# Pseudomonas putida DNA-binding response regulator, LuxR family (PP_0574)

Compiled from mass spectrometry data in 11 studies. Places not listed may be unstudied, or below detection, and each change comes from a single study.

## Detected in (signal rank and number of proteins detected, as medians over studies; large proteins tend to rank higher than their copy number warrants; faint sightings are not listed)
* cultured cells  #970 of 2000 (10 studies, middle half 860 to 1100)

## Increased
* acetate vs glucose as carbon source, in Pseudomonas putida KT2440 wild-type strain cultures: 2.5× (n=3)
* 0.5 g/L isoprenol vs glucose, in Pseudomonas putida KT2440 wild-type cells carrying plasmid pTE518: 3.9× (n=2)
* 1 g/L isoprenol vs glucose, in Pseudomonas putida KT2440 wild-type cells carrying plasmid pTE518: 3.7× (n=2)
* 2 g/L isoprenol vs glucose, in Pseudomonas putida KT2440 wild-type cells carrying plasmid pTE518: 2.8× (n=2)
* 30 mM NaF vs no NaF in PP_3125 deletion, in Pseudomonas putida KT2440 cells in early exponential growth: 1.8× (n=3)
* 0.2 mM NaF vs no NaF in crcB deletion, in Pseudomonas putida KT2440 cells in early exponential growth: 1.6× (n=3)
* 50 uM PQQ vs DMSO, start-phase culture, in Pseudomonas putida KT2440 cells: 1.7× (n=4)

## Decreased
* gacA deletion vs parent strain, in engineered Pseudomonas putida KT2440 strain 2162 cells: quantified only in parent 2162 (n=4)
* L-malate added to D-alanine vs D-alanine alone, in engineered Pseudomonas putida KT2440 strain grown in M9 minimal medium: 27× (n=3)
* 24 h vs 8 h in tubes, in Pseudomonas putida KT2440 engineered strain 2595: 2.1× (n=3)
* 48 h vs 8 h in tubes, in Pseudomonas putida KT2440 engineered strain 2595: 2.5× (n=3)